## RHTO_06802 – Salicylate hydroxylase, Rhodotorula toruloides [M7XU53]

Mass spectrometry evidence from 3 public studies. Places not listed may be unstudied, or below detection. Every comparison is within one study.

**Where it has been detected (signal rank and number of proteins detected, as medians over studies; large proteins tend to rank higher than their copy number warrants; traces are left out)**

cultured cells	#1300 of 2800 (3 studies, 1100 to 1800)

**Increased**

Rhodotorula toruloides cells grown on xylose in batch bioreactors | adapted strain with 20 mmol/L H2O2 (171 h) vs parental strain without H2O2 (168 h), both in late stationary phase | 3x (n=3)

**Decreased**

Rhodotorula toruloides cells grown on xylose in batch bioreactors | 120 h stationary phase vs 48 h exponential phase | 1.7x (n=3)
Rhodotorula toruloides cells grown on xylose in batch bioreactors | 168 h late stationary phase vs 48 h exponential phase | 2.5x (n=3)